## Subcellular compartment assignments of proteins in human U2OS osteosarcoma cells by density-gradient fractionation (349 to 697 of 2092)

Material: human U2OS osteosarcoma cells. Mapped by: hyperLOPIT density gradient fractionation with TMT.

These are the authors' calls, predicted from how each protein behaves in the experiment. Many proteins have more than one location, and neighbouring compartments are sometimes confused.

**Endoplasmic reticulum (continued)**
gene	accession	note
ALDH3A2	P51648	
ALG1	Q9BT22	
ALG11	Q2TAA5	
ALG5	Q9Y673	
ALG9	Q9H6U8	
APMAP	Q9HDC9	
ASPH	Q12797	
ATL2	Q8NHH9	
ATP2A2	P16615	
B3GLCT	Q6Y288	
BCAP31	P51572	
BMP5	P22003	annotated in UniProt as secreted
CALR	P27797	
CANX	P27824	
CCDC47	Q96A33	
CDIPT	O14735	
CDK5RAP3	Q96JB5	
CDKAL1	Q5VV42	
CISD2	Q8N5K1	
CLPTM1	O96005	
CLPTM1L	Q96KA5	
CNPY2	Q9Y2B0	
CNPY3	Q9BT09	
CNPY4	Q8N129	annotated in UniProt as secreted
CNST	Q6PJW8	annotated in UniProt as cell membrane and Golgi
COL6A1	P12109	annotated in UniProt as secreted and extracellular space
COL6A2	P12110	annotated in UniProt as secreted and extracellular space
COLGALT1	Q8NBJ5	
CYP20A1	Q6UW02	
CYP51A1	Q16850	
CYP7B1	O75881	
DCAKD	Q8WVC6	
DDOST	P39656	
DDRGK1	Q96HY6	
DHCR7	Q9UBM7	
DHRS13	Q6UX07	annotated in UniProt as secreted
DHRS7B	Q6IAN0	
DNAJB11	Q9UBS4	
DNAJB12	Q9NXW2	
DNAJB14	Q8TBM8	
DNAJC1	Q96KC8	
DNAJC10	Q8IXB1	
DNAJC16	Q9Y2G8	
DNAJC3	Q13217	
DPM1	O60762	
EDEM3	Q9BZQ6	
EI24	O14681	
EMC1	Q8N766	
EMC10	Q5UCC4	
EMC2	Q15006	
EMC3	Q9P0I2	
ENTPD5	O75356	
EOGT	Q5NDL2	
EPHX1	P07099	
ERLEC1	Q96DZ1	
ERLIN1	O75477	
ERLIN2	O94905	
ERMP1	Q7Z2K6	
ERP29	P30040	
ERP44	Q9BS26	
FADS2	O95864	
FAF2	Q96CS3	
FDFT1	P37268	
FKBP2	P26885	
FKBP7	Q9Y680	
FKBP8	Q14318	annotated in UniProt as mitochondrion
FKBP9	O95302	
FNDC3A	Q9Y2H6	annotated in UniProt as Golgi
FUT11	Q495W5	
GGCX	P38435	
GHDC	Q8N2G8	
GPAA1	O43292	
GPAT4	Q86UL3	
GPX8	Q8TED1	
H6PD	O95479	
HACD3	Q9P035	
HERPUD1	Q15011	
HSD17B12	Q53GQ0	
HSP90B1	P14625	
HSPA5	P11021	
HTATIP2	Q9BUP3	annotated in UniProt as cytoplasm
HYOU1	Q9Y4L1	
ICMT	O60725	
ITPR2	Q14571	
ITPR3	Q14573	
JAGN1	Q8N5M9	
KTN1	Q86UP2	
LAMB1	P07942	annotated in UniProt as secreted and extracellular space
LAMC1	P11047	annotated in UniProt as secreted and extracellular space
LMF2	Q9BU23	
LOXL1	Q08397	annotated in UniProt as secreted and extracellular space
LPCAT4	Q643R3	
LSG1	Q9H089	
LSS	P48449	
MIA2	Q96PC5	
MIA3	Q5JRA6	
MINPP1	Q9UNW1	
MOGS	Q13724	
MYDGF	Q969H8	
NCEH1	Q6PIU2	
NPTXR	O95502	
NSDHL	Q15738	
OS9	Q13438	
OSBPL5	Q9H0X9	
OSBPL8	Q9BZF1	
P4HB	P07237	
PCYOX1	Q9UHG3	annotated in UniProt as lysosome
PDIA3	P30101	
PDIA4	P13667	
PDIA5	Q14554	
PDIA6	Q15084	
PGRMC1	O00264	
PIGK	Q92643	
PIGO	Q8TEQ8	
PIGS	Q96S52	
PIGT	Q969N2	
PKD2	Q13563	
PLOD1	Q02809	
PLOD3	O60568	
POFUT1	Q9H488	
POGLUT1	Q8NBL1	
POGLUT3	Q7Z4H8	
POMK	Q9H5K3	
POR	P16435	
PPIB	P23284	
PREB	Q9HCU5	
PRKCSH	P14314	
PTPN1	P18031	
RCN1	Q15293	
RCN2	Q14257	
RCN3	Q96D15	
RDH11	Q8TC12	
RETSAT	Q6NUM9	
RPN1	P04843	
SDF2	Q99470	annotated in UniProt as secreted
SDF2L1	Q9HCN8	
SEC22B	O75396	
SEC61A1	P61619	
SEC61B	P60468	
SEC62	Q99442	
SEC63	Q9UGP8	
SEL1L	Q9UBV2	
SELENOM	Q8WWX9	
SERPINH1	P50454	
SGPL1	O95470	
SLC27A4	Q6P1M0	
SLC33A1	O00400	
SPCS2	Q15005	
SPCS3	P61009	
SPTLC1	O15269	
SPTLC2	O15270	
SRPRA	P08240	
SRPRB	Q9Y5M8	
SSR1	P43307	
SSR4	P51571	
ST7	Q9NRC1	
STIM1	Q13586	
STIM2	Q9P246	
STT3B	Q8TCJ2	
SUMF2	Q8NBJ7	
SYVN1	Q86TM6	
TAPT1	Q6NXT6	annotated in UniProt as cytoplasm and cytoskeleton
TBL2	Q9Y4P3	
TECR	Q9NZ01	
TGFB1	P01137	annotated in UniProt as secreted and extracellular space
THEM6	Q8WUY1	annotated in UniProt as secreted
TMCO1	Q9UM00	
TMEM131	Q92545	
TMEM205	Q6UW68	
TMEM43	Q9BTV4	
TMT1B	Q6UX53	
TMX1	Q9H3N1	
TMX2	Q9Y320	
TMX3	Q96JJ7	
TP53I11	O14683	
TXNDC12	O95881	
TXNDC5	Q8NBS9	
UBAC2	Q8NBM4	
UFL1	O94874	
UFSP2	Q9NUQ7	
UGGT1	Q9NYU2	
VAPB	O95292	
VMA12	Q8N511	
WFS1	O76024	
ZDHHC6	Q9H6R6	

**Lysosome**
gene name	accession	note
ACP2	P11117	
ARSA	P15289	
ARSB	P15848	
ASAH1	Q13510	
ATP13A2	Q9NQ11	
CTBS	Q01459	
CTSA	P10619	
CTSB	P07858	
CTSC	P53634	
CTSD	P07339	
CTSF	Q9UBX1	
CTSL	P07711	
CTSV	O60911	
CTSZ	Q9UBR2	
DNASE2	O00115	
DPP7	Q9UHL4	
FUCA1	P04066	
FUCA2	Q9BTY2	annotated in UniProt as secreted
GAA	P10253	
GALC	P54803	
GALNS	P34059	
GBA1	P04062	
GGH	Q92820	
GLA	P06280	
GLB1	P16278	
GNS	P15586	
HEXB	P07686	
IFI30	P13284	
LAMP1	P11279	
LAMTOR3	Q9UHA4	
LAMTOR5	O43504	
LGMN	Q99538	
MAN2B1	O00754	
MANBA	O00462	
NAGA	P17050	
NAGLU	P54802	
NEU1	Q99519	
NPC1	O15118	
PLA2G15	Q8NCC3	
PRCP	P42785	
RNF167	Q9H6Y7	
SCARB2	Q14108	
SCPEP1	Q9HB40	annotated in UniProt as secreted
SDCBP	O00560	annotated in UniProt as cell junction and focal adhesion
SLC17A5	Q9NRA2	
SMPD1	P17405	
TCIRG1	Q13488	
TPP1	O14773	
TTYH3	Q9C0H2	annotated in UniProt as cell membrane

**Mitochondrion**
symbol	accession	note
AARS2	Q5JTZ9	
AASS	Q9UDR5	
ABCB7	O75027	
ABHD10	Q9NUJ1	
ABHD11	Q8NFV4	
ACAA2	P42765	
ACAD10	Q6JQN1	
ACAD8	Q9UKU7	
ACAD9	Q9H845	
ACADM	P11310	
ACADS	P16219	
ACADSB	P45954	
ACADVL	P49748	
ACAT1	P24752	
ACO2	Q99798	
ACOT9	Q9Y305	
ACSF2	Q96CM8	
ACSF3	Q4G176	
ACSS3	Q9H6R3	
ADCK5	Q3MIX3	annotated in UniProt as membrane
AFG3L2	Q9Y4W6	
AGK	Q53H12	
AIFM1	O95831	
AK2	P54819	
AK4	P27144	
ALDH1B1	P30837	
ALDH1L2	Q3SY69	
ALDH2	P05091	
ALDH4A1	P30038	
ALDH5A1	P51649	
ALDH6A1	Q02252	
ARMC1	Q9NVT9	
ARMCX2	Q7L311	
ARMCX3	Q9UH62	
ATAD3A	Q9NVI7	
ATP5F1A	P25705	
ATP5F1B	P06576	
ATP5PB	P24539	
ATP5PD	O75947	
ATP5PF	P18859	
ATP5PO	P48047	
AUH	Q13825	
BCAT2	O15382	
BCKDHA	P12694	
BCKDHB	P21953	
BCKDK	O14874	
BCS1L	Q9Y276	
C1QBP	Q07021	
CARS2	Q9HA77	
CCDC51	Q96ER9	
CDK5RAP1	Q96SZ6	
CKMT1A	P12532	
CLPB	Q9H078	
CLPP	Q16740	
CLPX	O76031	
COA7	Q96BR5	
COMTD1	Q86VU5	annotated in UniProt as membrane
COQ5	Q5HYK3	
COQ6	Q9Y2Z9	
COQ8B	Q96D53	
COQ9	O75208	
COX15	Q7KZN9	
COX4I1	P13073	
COX5A	P20674	
COX5B	P10606	
COX6C	P09669	
COX7C	P15954	
CPOX	P36551	
CPS1	P31327	
CPT2	P23786	
CRYZ	Q08257	annotated in UniProt as cytoplasm
CS	O75390	
CYC1	P08574	
DAP3	P51398	
DARS2	Q6PI48	
DBT	P11182	
DCXR	Q7Z4W1	annotated in UniProt as membrane
DDX28	Q9NUL7	
DECR1	Q16698	
DGLUCY	Q7Z3D6	
DGUOK	Q16854	
DHODH	Q02127	
DHRS2	Q13268	
DIABLO	Q9NR28	
DLAT	P10515	
DLD	P09622	
DLST	P36957	
DMAC2	Q9NW81	
DNAJC19	Q96DA6	
EARS2	Q5JPH6	
ECH1	Q13011	
ECHDC3	Q96DC8	
ECHS1	P30084	
ECI1	P42126	
ECSIT	Q9BQ95	
ERAL1	O75616	
ETFA	P13804	
ETFB	P38117	
ETHE1	O95571	
EXD2	Q9NVH0	
EXOG	Q9Y2C4	
FAM136A	Q96C01	
FAM162A	Q96A26	
FASTKD2	Q9NYY8	
FASTKD5	Q7L8L6	
FDXR	P22570	
FECH	P22830	
FH	P07954	
FOXRED1	Q96CU9	
FXN	Q16595	
GATB	O75879	
GATC	O43716	
GATD3	P0DPI2	
GCDH	Q92947	
GCSH	P23434	